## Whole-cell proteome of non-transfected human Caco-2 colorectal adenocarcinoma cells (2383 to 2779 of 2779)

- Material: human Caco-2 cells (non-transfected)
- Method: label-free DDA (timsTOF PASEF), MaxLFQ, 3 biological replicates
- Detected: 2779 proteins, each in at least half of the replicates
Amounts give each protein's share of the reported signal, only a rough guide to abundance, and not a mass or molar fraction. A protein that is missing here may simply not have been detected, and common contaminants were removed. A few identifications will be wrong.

rank	symbol	protein	amount (ppm)	found_in
2383	PTPN12	Tyrosine-protein phosphatase non-receptor type 12	44	3/3
2384	FXR1	RNA-binding protein FXR1	44	3/3
2385	IPO8	Importin-8	44	3/3
2386	ITPR3	Inositol 1,4,5-trisphosphate-gated calcium channel ITPR3	44	3/3
2387	MRPS18A	Large ribosomal subunit protein mL66	44	3/3
2388	HABP4	Intracellular hyaluronan-binding protein 4	43	3/3
2389	ZNF22	Zinc finger protein 22	43	3/3
2390	STK38	Serine/threonine-protein kinase 38	43	3/3
2391	FKBP15	FK506-binding protein 15	43	3/3
2392	TRMT5	tRNA (guanine(37)-N(1))-methyltransferase	43	3/3
2393	NDUFA7	NADH dehydrogenase [ubiquinone] 1 alpha subcomplex subunit 7	43	3/3
2394	NIPBL	Nipped-B-like protein	43	3/3
2395	ANKRD40	Ankyrin repeat domain-containing protein 40	43	3/3
2396	LUZP1	Leucine zipper protein 1	43	3/3
2397	UBE2S	Ubiquitin-conjugating enzyme E2 S	43	2/3
2398	LIMA1	LIM domain and actin-binding protein 1	42	3/3
2399	ZNF787	Zinc finger protein 787	42	3/3
2400	LCLAT1	Lysocardiolipin acyltransferase 1	42	2/3
2401	MAD1L1	Mitotic spindle assembly checkpoint protein MAD1	42	3/3
2402	NKRF	NF-kappa-B-repressing factor	42	3/3
2403	THYN1	Thymocyte nuclear protein 1	42	3/3
2404	DLGAP5	Disks large-associated protein 5	42	3/3
2405	METTL13	eEF1A lysine and N-terminal methyltransferase	42	3/3
2406	FLII	Protein flightless-1 homolog	42	3/3
2407	GATAD2A	Transcriptional repressor p66-alpha	42	3/3
2408	ARID5B	AT-rich interactive domain-containing protein 5B	42	3/3
2409	NUP188	Nucleoporin NUP188	42	3/3
2410	USP47	Ubiquitin carboxyl-terminal hydrolase 47	42	3/3
2411	WDR26	WD repeat-containing protein 26	42	3/3
2412	ENY2	Transcription and mRNA export factor ENY2	42	3/3
2413	RAB43	Ras-related protein Rab-43	42	3/3
2414	UTP20	Small subunit processome component 20 homolog	41	3/3
2415	SNX27	Sorting nexin-27	41	3/3
2416	MRPL58	Large ribosomal subunit protein mL62	41	2/3
2417	RALBP1	RalA-binding protein 1	41	3/3
2418	PPFIBP2	Liprin-beta-2	41	3/3
2419	PRTFDC1	Phosphoribosyltransferase domain-containing protein 1	41	3/3
2420	KNTC1	Kinetochore-associated protein 1	41	3/3
2421	FHOD1	FH1/FH2 domain-containing protein 1	41	3/3
2422	ELOB	Elongin-B	41	3/3
2423	TNS3	Tensin-3	41	3/3
2424	TRMT61A	tRNA (adenine(58)-N(1))-methyltransferase catalytic subunit TRMT61A	40	3/3
2425	NDUFA12	NADH dehydrogenase [ubiquinone] 1 alpha subcomplex subunit 12	40	3/3
2426	RRM2	Ribonucleoside-diphosphate reductase subunit M2	40	3/3
2427	TFIP11	Tuftelin-interacting protein 11	40	3/3
2428	MAIP1	m-AAA protease-interacting protein 1, mitochondrial	40	3/3
2429	MRPS30	Large ribosomal subunit protein mL65	40	3/3
2430	IDH3G	Isocitrate dehydrogenase [NAD] subunit gamma, mitochondrial	40	3/3
2431	BIRC6	Dual E2 ubiquitin-conjugating enzyme/E3 ubiquitin-protein ligase BIRC6	40	3/3
2432	TMTC3	Protein O-mannosyl-transferase TMTC3	40	3/3
2433	SLK	STE20-like serine/threonine-protein kinase	40	3/3
2434	OSBPL10	Oxysterol-binding protein-related protein 10	40	3/3
2435	ABCC4	ATP-binding cassette sub-family C member 4	40	3/3
2436	DHX37	Probable ATP-dependent RNA helicase DHX37	40	3/3
2437	SLMAP	Sarcolemmal membrane-associated protein	40	3/3
2438	NOB1	RNA-binding protein NOB1	40	3/3
2439	PITRM1	Presequence protease, mitochondrial	40	3/3
2440	UQCC1	Ubiquinol-cytochrome c reductase complex assembly factor 1	40	3/3
2441	GSPT2	Eukaryotic peptide chain release factor GTP-binding subunit ERF3B	40	3/3
2442	RAVER1	Ribonucleoprotein PTB-binding 1	40	3/3
2443	CDK12	Cyclin-dependent kinase 12	40	3/3
2444	NIPSNAP2	Protein NipSnap homolog 2	39	3/3
2445	USP39	Ubiquitin carboxyl-terminal hydrolase 39	39	3/3
2446	EXOSC1	Exosome complex component CSL4	39	3/3
2447	USP16	Ubiquitin carboxyl-terminal hydrolase 16	39	3/3
2448	EEFSEC	Selenocysteine-specific elongation factor	39	3/3
2449	SNX8	Sorting nexin-8	39	3/3
2450	KIN	DNA/RNA-binding protein KIN17	39	3/3
2451	PPP4R3A	Serine/threonine-protein phosphatase 4 regulatory subunit 3A	39	3/3
2452	TAOK1/TAOK2	Serine/threonine-protein kinase TAO1	39	3/3
2453	EXOC3	Exocyst complex component 3	39	3/3
2454	DIAPH3	Protein diaphanous homolog 3	39	3/3
2455	ZNF638	Zinc finger protein 638	39	3/3
2456	ARIH2	E3 ubiquitin-protein ligase ARIH2	39	3/3
2457	CENPF	Centromere protein F	38	3/3
2458	ALG2	Alpha-1,3/1,6-mannosyltransferase ALG2	38	3/3
2459	RING1	E3 ubiquitin-protein ligase RING1	38	3/3
2460	CBR1	Carbonyl reductase [NADPH] 1	38	3/3
2461	NUP35	Nucleoporin NUP35	38	3/3
2462	MTOR	Serine/threonine-protein kinase mTOR	38	3/3
2463	INPPL1	Phosphatidylinositol 3,4,5-trisphosphate 5-phosphatase 2	38	3/3
2464	DBR1	Lariat debranching enzyme	38	3/3
2465	TMEM70	Transmembrane protein 70, mitochondrial	38	2/3
2466	BABAM1	BRISC and BRCA1-A complex member 1	37	3/3
2467	STX3	Syntaxin-3	37	3/3
2468	CA13	Carbonic anhydrase 13	37	3/3
2469	NIT2	Omega-amidase NIT2	37	3/3
2470	ECPAS	Proteasome adapter and scaffold protein ECM29	37	3/3
2471	GABPA	GA-binding protein alpha chain	37	3/3
2472	HS1BP3	HCLS1-binding protein 3	37	3/3
2473	PIK3R4	Phosphoinositide 3-kinase regulatory subunit 4	37	3/3
2474	FAT1	Protocadherin Fat 1	37	3/3
2475	GBE1	1,4-alpha-glucan-branching enzyme	37	3/3
2476	EED	Polycomb protein EED	36	3/3
2477	MPHOSPH10	U3 small nucleolar ribonucleoprotein protein MPP10	36	3/3
2478	PANK4	4'-phosphopantetheine phosphatase	36	3/3
2479	ZNF217	Zinc finger protein 217	36	3/3
2480	SLC38A2	Sodium-coupled neutral amino acid symporter 2	36	3/3
2481	SEC24A	Protein transport protein Sec24A	36	3/3
2482	SLC30A7	Zinc transporter 7	36	3/3
2483	CCDC25	Coiled-coil domain-containing protein 25	36	3/3
2484	CLPX	ATP-dependent clpX-like chaperone, mitochondrial	36	3/3
2485	PAK4	Serine/threonine-protein kinase PAK 4	36	3/3
2486	UBR5	E3 ubiquitin-protein ligase UBR5	36	3/3
2487	ABHD14B	Putative protein-lysine deacylase ABHD14B	36	3/3
2488	KIF15	Kinesin-like protein KIF15	36	3/3
2489	SYNE2	Nesprin-2	35	3/3
2490	CDC20	Cell division cycle protein 20 homolog	35	3/3
2491	FMR1	Fragile X messenger ribonucleoprotein 1	35	3/3
2492	AFDN	Afadin	35	3/3
2493	PDE4DIP	Myomegalin	35	3/3
2494	OSBPL2	Oxysterol-binding protein-related protein 2	35	3/3
2495	CWF19L1	CWF19-like protein 1	35	3/3
2496	MIPEP	Mitochondrial intermediate peptidase	35	3/3
2497	WASHC5	WASH complex subunit 5	35	3/3
2498	CUX1	Protein CASP	35	3/3
2499	PREPL	Prolyl endopeptidase-like	35	3/3
2500	IP6K1	Inositol hexakisphosphate kinase 1	35	3/3
2501	NBAS	NBAS subunit of NRZ tethering complex	35	3/3
2502	CNNM3	Metal transporter CNNM3	35	3/3
2503	CYB5A	Cytochrome b5	35	3/3
2504	ACSF3	Malonate--CoA ligase ACSF3, mitochondrial	35	3/3
2505	SURF6	Surfeit locus protein 6	35	3/3
2506	CDH3	Cadherin-3	35	3/3
2507	GORASP2	Golgi reassembly-stacking protein 2	35	3/3
2508	SMCHD1	Structural maintenance of chromosomes flexible hinge domain-containing protein 1	35	3/3
2509	TPMT	Thiopurine S-methyltransferase	35	3/3
2510	CETN2	Centrin-2	35	3/3
2511	AGO2	Protein argonaute-2	35	3/3
2512	DNAJC13	DnaJ homolog subfamily C member 13	34	3/3
2513	PTCD1	Pentatricopeptide repeat-containing protein 1, mitochondrial	34	3/3
2514	MGME1	Mitochondrial genome maintenance exonuclease 1	34	3/3
2515	PARG	Poly(ADP-ribose) glycohydrolase	34	3/3
2516	GSTM4/GSTM1/GSTM5	Glutathione S-transferase Mu 4	34	3/3
2517	AKR1C2	Aldo-keto reductase family 1 member C2	34	3/3
2518	ITGA2	Integrin alpha-2	34	3/3
2519	MTG1	Mitochondrial ribosome-associated GTPase 1	34	3/3
2520	NDRG1	Protein NDRG1	34	3/3
2521	EIPR1	EARP and GARP complex-interacting protein 1	33	3/3
2522	OARD1	ADP-ribose glycohydrolase OARD1	33	3/3
2523	POLRMT	DNA-directed RNA polymerase, mitochondrial	33	3/3
2524	TFB2M	Dimethyladenosine transferase 2, mitochondrial	33	3/3
2525	STX18	Syntaxin-18	33	3/3
2526	TBCE	Tubulin-specific chaperone E	33	3/3
2527	EPS15L1	Epidermal growth factor receptor substrate 15-like 1	33	3/3
2528	VAMP8	Vesicle-associated membrane protein 8	33	3/3
2529	ARL6IP1	ADP-ribosylation factor-like protein 6-interacting protein 1	33	3/3
2530	ATG9A	Autophagy-related protein 9A	33	3/3
2531	MCCC1	Methylcrotonoyl-CoA carboxylase subunit alpha, mitochondrial	33	3/3
2532	OXSR1	Serine/threonine-protein kinase OSR1	33	3/3
2533	PGP	Glycerol-3-phosphate phosphatase	33	3/3
2534	NF1	Neurofibromin	33	3/3
2535	HAT1	Histone acetyltransferase type B catalytic subunit	33	3/3
2536	PPAN	Suppressor of SWI4 1 homolog	32	3/3
2537	O00370	LINE-1 retrotransposable element ORF2 protein	32	2/3
2538	CAT	Catalase	32	3/3
2539	CASP7	Caspase-7	32	3/3
2540	MOCS2	Molybdopterin synthase catalytic subunit	32	3/3
2541	EIF1B	Eukaryotic translation initiation factor 1b	32	3/3
2542	SIN3A	Paired amphipathic helix protein Sin3a	32	3/3
2543	RAB24	Ras-related protein Rab-24	32	3/3
2544	INTS1	Integrator complex subunit 1	32	3/3
2545	LRCH4	Leucine-rich repeat and calponin homology domain-containing protein 4	32	3/3
2546	CTPS2	CTP synthase 2	32	3/3
2547	NOC4L	Nucleolar complex protein 4 homolog	32	3/3
2548	ACAD9	Complex I assembly factor ACAD9, mitochondrial	32	3/3
2549	ZNF629	Zinc finger protein 629	32	3/3
2550	ZYX	Zyxin	32	3/3
2551	POF1B	Protein POF1B	32	3/3
2552	BOP1	Ribosome biogenesis protein BOP1	31	3/3
2553	RBM26	RNA-binding protein 26	31	3/3
2554	PVR	Poliovirus receptor	31	3/3
2555	UBL5	Ubiquitin-like protein 5	31	3/3
2556	RABGGTA	Geranylgeranyl transferase type-2 subunit alpha	31	3/3
2557	POLR2B	DNA-directed RNA polymerase II subunit RPB2	31	3/3
2558	SNX1	Sorting nexin-1	31	2/3
2559	LEMD3	Inner nuclear membrane protein Man1	31	3/3
2560	PPP6R2	Serine/threonine-protein phosphatase 6 regulatory subunit 2	31	3/3
2561	UBE2O	(E3-independent) E2 ubiquitin-conjugating enzyme	31	3/3
2562	MRPS6	Small ribosomal subunit protein bS6m	31	3/3
2563	FTO	Alpha-ketoglutarate-dependent dioxygenase FTO	31	3/3
2564	HSD17B2	17-beta-hydroxysteroid dehydrogenase type 2	31	3/3
2565	ATP6V0A2	V-type proton ATPase 116 kDa subunit a 2	31	3/3
2566	NCAPD3	Condensin-2 complex subunit D3	30	3/3
2567	PCNA	Proliferating cell nuclear antigen	30	3/3
2568	TOP2B	DNA topoisomerase 2-beta	30	3/3
2569	UAP1	UDP-N-acetylhexosamine pyrophosphorylase	30	2/3
2570	FAM118B	Protein FAM118B	30	3/3
2571	TMEM14C	Transmembrane protein 14C	30	3/3
2572	ITGB5	Integrin beta-5	30	3/3
2573	TBC1D9B	TBC1 domain family member 9B	30	2/3
2574	FRG1	Protein FRG1	30	3/3
2575	USP24	Ubiquitin carboxyl-terminal hydrolase 24	30	3/3
2576	DNAJC2	DnaJ homolog subfamily C member 2	30	3/3
2577	MTM1	Myotubularin	30	3/3
2578	SPECC1	Cytospin-B	29	3/3
2579	CTDSP1	Carboxy-terminal domain RNA polymerase II polypeptide A small phosphatase 1	29	3/3
2580	ABCF3	ATP-binding cassette sub-family F member 3	29	3/3
2581	SCAF11	Protein SCAF11	29	3/3
2582	CTCF	Transcriptional repressor CTCF	29	3/3
2583	MLLT1	Protein ENL	28	3/3
2584	MT-CO3	Cytochrome c oxidase subunit 3	28	3/3
2585	MPI	Mannose-6-phosphate isomerase	28	3/3
2586	FBXO30	F-box only protein 30	28	3/3
2587	TRIM56	E3 ubiquitin-protein ligase TRIM56	28	3/3
2588	PDPR	Pyruvate dehydrogenase phosphatase regulatory subunit, mitochondrial	28	3/3
2589	DPP9	Dipeptidyl peptidase 9	28	3/3
2590	RDH13	Retinol dehydrogenase 13	28	3/3
2591	CAMSAP3	Calmodulin-regulated spectrin-associated protein 3	28	3/3
2592	OTUD6B	Deubiquitinase OTUD6B	28	3/3
2593	TRIP6	Thyroid receptor-interacting protein 6	28	3/3
2594	BMI1	Polycomb complex protein BMI-1	28	3/3
2595	KIFC1	Kinesin-like protein KIFC1	28	3/3
2596	GPX4	Phospholipid hydroperoxide glutathione peroxidase GPX4	28	3/3
2597	EPHA1	Ephrin type-A receptor 1	28	3/3
2598	KLC2	Kinesin light chain 2	28	3/3
2599	PFDN2	Prefoldin subunit 2	28	2/3
2600	DBT	Lipoamide acyltransferase component of branched-chain alpha-keto acid dehydrogenase complex, mitochondrial	27	3/3
2601	PLCB3	1-phosphatidylinositol 4,5-bisphosphate phosphodiesterase beta-3	27	2/3
2602	MOB4	MOB-like protein phocein	27	3/3
2603	MVK	Mevalonate kinase	27	2/3
2604	RAB39A	Ras-related protein Rab-39A	27	3/3
2605	DDX56	Probable ATP-dependent RNA helicase DDX56	27	3/3
2606	ARF5	ADP-ribosylation factor 5	27	3/3
2607	RAPH1	Ras-associated and pleckstrin homology domains-containing protein 1	27	3/3
2608	KIF13B	Kinesin-like protein KIF13B	27	3/3
2609	WAPL	Wings apart-like protein homolog	27	3/3
2610	MRPS18B	Small ribosomal subunit protein mS40	27	3/3
2611	EXOC4	Exocyst complex component 4	27	3/3
2612	AKT2	RAC-beta serine/threonine-protein kinase	27	3/3
2613	GRB2	Growth factor receptor-bound protein 2	27	3/3
2614	SEC22B	Vesicle-trafficking protein SEC22b	26	3/3
2615	ICMT	Protein-S-isoprenylcysteine O-methyltransferase	26	3/3
2616	SCLY	Selenocysteine lyase	26	3/3
2617	CBX1	Chromobox protein homolog 1	26	3/3
2618	VPS50	Syndetin	26	3/3
2619	TRAM1	Translocating chain-associated membrane protein 1	26	3/3
2620	SIRT1	NAD-dependent protein deacetylase sirtuin-1	26	3/3
2621	NOA1	Nitric oxide-associated protein 1	26	2/3
2622	AKAP9	A-kinase anchor protein 9	26	3/3
2623	SNRPA1	U2 small nuclear ribonucleoprotein A'	25	3/3
2624	GCLM	Glutamate--cysteine ligase regulatory subunit	25	3/3
2625	CRYBG2	Beta/gamma crystallin domain-containing protein 2	25	3/3
2626	STARD7	StAR-related lipid transfer protein 7, mitochondrial	25	3/3
2627	UBE3C	Ubiquitin-protein ligase E3C	25	3/3
2628	NCK1	SH2/SH3 adapter protein NCK1	25	3/3
2629	OGFOD1	Prolyl 3-hydroxylase OGFOD1	25	3/3
2630	GPATCH4	G patch domain-containing protein 4	25	3/3
2631	UBE2I	SUMO-conjugating enzyme UBC9	25	3/3
2632	CPSF2	Cleavage and polyadenylation specificity factor subunit 2	25	3/3
2633	COQ5	2-methoxy-6-polyprenyl-1,4-benzoquinol methylase, mitochondrial	24	3/3
2634	DIAPH2	Protein diaphanous homolog 2	24	3/3
2635	WDR6	tRNA (34-2'-O)-methyltransferase regulator WDR6	24	3/3
2636	UTP15	U3 small nucleolar RNA-associated protein 15 homolog	24	3/3
2637	HMMR	Hyaluronan mediated motility receptor	24	3/3
2638	MRPL11	Large ribosomal subunit protein uL11m	24	2/3
2639	PLRG1	Pleiotropic regulator 1	24	3/3
2640	LTV1	Protein LTV1 homolog	24	3/3
2641	PACSIN3	Protein kinase C and casein kinase substrate in neurons protein 3	24	2/3
2642	ZC3HC1	Zinc finger C3HC-type protein 1	23	3/3
2643	GNA13	Guanine nucleotide-binding protein subunit alpha-13	23	3/3
2644	STUB1	E3 ubiquitin-protein ligase CHIP	23	3/3
2645	QRSL1	Glutamyl-tRNA(Gln) amidotransferase subunit A, mitochondrial	23	3/3
2646	TOMM22	Mitochondrial import receptor subunit TOM22 homolog	23	2/3
2647	WDR12	Ribosome biogenesis protein WDR12	23	3/3
2648	ANKRD28	Serine/threonine-protein phosphatase 6 regulatory ankyrin repeat subunit A	23	3/3
2649	EPS8L1	Epidermal growth factor receptor kinase substrate 8-like protein 1	23	3/3
2650	NOP14	Nucleolar protein 14	23	3/3
2651	PIAS1/PIAS2	E3 SUMO-protein ligase PIAS1	23	3/3
2652	TOMM7	Mitochondrial import receptor subunit TOM7 homolog	23	3/3
2653	SPRYD7	SPRY domain-containing protein 7	23	3/3
2654	NHLRC2	NHL repeat-containing protein 2	23	3/3
2655	ANKHD1	Ankyrin repeat and KH domain-containing protein 1	23	3/3
2656	NUP85	Nuclear pore complex protein Nup85	23	3/3
2657	ATAD3B	ATPase family AAA domain-containing protein 3B	23	3/3
2658	KDM2A	Lysine-specific demethylase 2A	22	3/3
2659	CASTOR2	Cytosolic arginine sensor for mTORC1 subunit 2	22	3/3
2660	NCOR2	Nuclear receptor corepressor 2	22	3/3
2661	PIP5K1A	Phosphatidylinositol 4-phosphate 5-kinase type-1 alpha	22	3/3
2662	ECI2	Enoyl-CoA delta isomerase 2	22	3/3
2663	MIA2	Melanoma inhibitory activity protein 2	22	3/3
2664	TMED3	Transmembrane emp24 domain-containing protein 3	22	3/3
2665	GALNT3	Polypeptide N-acetylgalactosaminyltransferase 3	22	3/3
2666	NAPRT	Nicotinate phosphoribosyltransferase	22	2/3
2667	TATDN1	Deoxyribonuclease TATDN1	22	3/3
2668	POMK	Protein O-mannose kinase	21	3/3
2669	SKIC2	Superkiller complex protein 2	21	2/3
2670	S100A11	Protein S100-A11	21	3/3
2671	WDR43	WD repeat-containing protein 43	21	3/3
2672	PABPN1/BCL2L2	Polyadenylate-binding protein 2	21	3/3
2673	AFG2A	ATPase family gene 2 protein homolog A	21	3/3
2674	FAIM	Fas apoptotic inhibitory molecule 1	21	3/3
2675	PDCD10	Programmed cell death protein 10	21	3/3
2676	STK38L	Serine/threonine-protein kinase 38-like	21	3/3
2677	ADAM10	Disintegrin and metalloproteinase domain-containing protein 10	20	3/3
2678	PRKAA2	5'-AMP-activated protein kinase catalytic subunit alpha-2	20	3/3
2679	CLASP1	CLIP-associating protein 1	20	3/3
2680	NME6	Nucleoside diphosphate kinase 6	20	3/3
2681	PLIN2	Perilipin-2	20	3/3
2682	PFDN4	Prefoldin subunit 4	20	3/3
2683	PAXBP1	PAX3- and PAX7-binding protein 1	20	3/3
2684	NUP214	Nuclear pore complex protein Nup214	19	3/3
2685	MNAT1	CDK-activating kinase assembly factor MAT1	19	3/3
2686	GSK3B	Glycogen synthase kinase-3 beta	19	3/3
2687	RTRAF	RNA transcription, translation and transport factor protein	19	3/3
2688	AP2B1	AP-2 complex subunit beta	19	3/3
2689	PALS2	Protein PALS2	19	3/3
2690	ESRP1	Epithelial splicing regulatory protein 1	19	3/3
2691	KAT7	Histone acetyltransferase KAT7	19	3/3
2692	RAP1GDS1	Rap1 GTPase-GDP dissociation stimulator 1	19	3/3
2693	PRPF38A	Pre-mRNA-splicing factor 38A	19	3/3
2694	RNF213	E3 ubiquitin-protein ligase RNF213	19	3/3
2695	ABR/BCR	Active breakpoint cluster region-related protein	18	3/3
2696	COX5A	Cytochrome c oxidase subunit 5A, mitochondrial	18	3/3
2697	THOC5	THO complex subunit 5	18	3/3
2698	LLGL2	LLGL scribble cell polarity complex component 2	18	3/3
2699	GFUS	GDP-L-fucose synthase	18	3/3
2700	SGTA	Small glutamine-rich tetratricopeptide repeat-containing protein alpha	18	3/3
2701	RPL7L1	Ribosomal protein uL30-like	18	3/3
2702	PNPO	Pyridoxine-5'-phosphate oxidase	18	3/3
2703	HLA-C	HLA class I histocompatibility antigen, C alpha chain	18	2/3
2704	RSBN1L	Lysine-specific demethylase RSBN1L	18	3/3
2705	CYP51A1	Lanosterol 14-alpha demethylase	18	3/3
2706	STK4/STK3	Serine/threonine-protein kinase 4	18	3/3
2707	PPP1R2/PPP1R2B	Protein phosphatase inhibitor 2	18	3/3
2708	FTSJ3	pre-rRNA 2'-O-ribose RNA methyltransferase FTSJ3	18	2/3
2709	CSNK1A1/CSNK1A1L	Casein kinase I isoform alpha	18	3/3
2710	ATP5IF1	ATPase inhibitor, mitochondrial	17	3/3
2711	LRRC57	Leucine-rich repeat-containing protein 57	17	3/3
2712	TTC1	Tetratricopeptide repeat protein 1	17	3/3
2713	ZMYM2	Zinc finger MYM-type protein 2	17	3/3
2714	NDUFAF1	Complex I intermediate-associated protein 30, mitochondrial	17	3/3
2715	PRKCD	Protein kinase C delta type	17	2/3
2716	MICU2	Calcium uptake protein 2, mitochondrial	17	3/3
2717	MBNL1	Muscleblind-like protein 1	17	3/3
2718	UBE2L6	Ubiquitin/ISG15-conjugating enzyme E2 L6	17	2/3
2719	CHMP5	Charged multivesicular body protein 5	17	3/3
2720	FAF1	FAS-associated factor 1	16	3/3
2721	COL18A1	Collagen alpha-1(XVIII) chain	16	3/3
2722	DDX10	Probable ATP-dependent RNA helicase DDX10	16	3/3
2723	RUFY1	RUN and FYVE domain-containing protein 1	16	3/3
2724	PHF6	PHD finger protein 6	15	3/3
2725	PACS1	Phosphofurin acidic cluster sorting protein 1	15	3/3
2726	NHEJ1	Non-homologous end-joining factor 1	15	3/3
2727	SNRPB2	U2 small nuclear ribonucleoprotein B''	15	3/3
2728	SLC7A8	Large neutral amino acids transporter small subunit 2	15	3/3
2729	PM20D2	Xaa-Arg dipeptidase	15	3/3
2730	MED4	Mediator of RNA polymerase II transcription subunit 4	14	2/3
2731	NARS2	Asparaginyl-tRNA synthetase	14	2/3
2732	TXNDC12	Thioredoxin domain-containing protein 12	14	3/3
2733	NAA35	N-alpha-acetyltransferase 35, NatC auxiliary subunit	14	3/3
2734	UGT8	2-hydroxyacylsphingosine 1-beta-galactosyltransferase	14	3/3
2735	ARFIP2	Arfaptin-2	14	3/3
2736	PPA2	Inorganic pyrophosphatase 2, mitochondrial	14	2/3
2737	EXOSC4	Exosome complex component RRP41	14	2/3
2738	CRYZL1	Quinone oxidoreductase-like protein 1	13	3/3
2739	DNAJC19	Mitochondrial import inner membrane translocase subunit TIM14	13	3/3
2740	TRMT1L	tRNA (guanine(27)-N(2))-dimethyltransferase	13	2/3
2741	BASP1	Brain acid soluble protein 1	13	2/3
2742	NUCB1	Nucleobindin-1	13	3/3
2743	WDR11	WD repeat-containing protein 11	13	2/3
2744	CHLSN	Protein cholesin	13	2/3
2745	SRP19	Signal recognition particle 19 kDa protein	13	3/3
2746	DNHD1	Dynein heavy chain domain-containing protein 1	12	3/3
2747	PIK3R1	Phosphatidylinositol 3-kinase regulatory subunit alpha	12	3/3
2748	SLC26A2	Sulfate transporter	12	3/3
2749	H2BC26/H2BC21/H2BC3/…	Histone H2B type 3-B	11	2/3
2750	PTBP3	Polypyrimidine tract-binding protein 3	11	3/3
2751	SLC25A24	Mitochondrial adenyl nucleotide antiporter SLC25A24	11	3/3
2752	AAK1	AP2-associated protein kinase 1	11	3/3
2753	TMED1	Transmembrane emp24 domain-containing protein 1	11	2/3
2754	CA2	Carbonic anhydrase 2	11	3/3
2755	SKP1	S-phase kinase-associated protein 1	11	3/3
2756	COQ9	Ubiquinone biosynthesis protein COQ9, mitochondrial	10	2/3
2757	PSME1	Proteasome activator complex subunit 1	10	3/3
2758	PTS	6-pyruvoyl tetrahydrobiopterin synthase	9.6	3/3
2759	SNAP23	Synaptosomal-associated protein 23	9	2/3
2760	YES1	Tyrosine-protein kinase Yes	9	3/3
2761	EMC3	ER membrane protein complex subunit 3	8.8	2/3
2762	PBDC1	Protein PBDC1	8.7	3/3
2763	PIK3CB	Phosphatidylinositol 4,5-bisphosphate 3-kinase catalytic subunit beta isoform	8.6	2/3
2764	PPP2R1B	Serine/threonine-protein phosphatase 2A 65 kDa regulatory subunit A beta isoform	8.4	3/3
2765	DCTN2	Dynactin subunit 2	7.8	3/3
2766	YAP1	Transcriptional coactivator YAP1	7.7	2/3
2767	SLC29A1	Equilibrative nucleoside transporter 1	7.2	3/3
2768	TMX2	Thioredoxin-related transmembrane protein 2	6.9	3/3
2769	ZNF326	DBIRD complex subunit ZNF326	6.1	2/3
2770	SDCBP	Syntenin-1	6.1	3/3
2771	DHCR7	7-dehydrocholesterol reductase	6.1	3/3
2772	HDDC2	5'-deoxynucleotidase HDDC2	5.9	2/3
2773	RCC1L	RCC1-like G exchanging factor-like protein	5.9	2/3
2774	BYSL	Bystin	5.7	3/3
2775	MAPKAPK3	MAP kinase-activated protein kinase 3	5.4	2/3
2776	PPIF	Peptidyl-prolyl cis-trans isomerase F, mitochondrial	4.4	2/3
2777	VPS29	Vacuolar protein sorting-associated protein 29	4.2	3/3
2778	ISOC1	Isochorismatase domain-containing protein 1	3.6	2/3
2779	MYL6	Myosin light polypeptide 6	3.5	2/3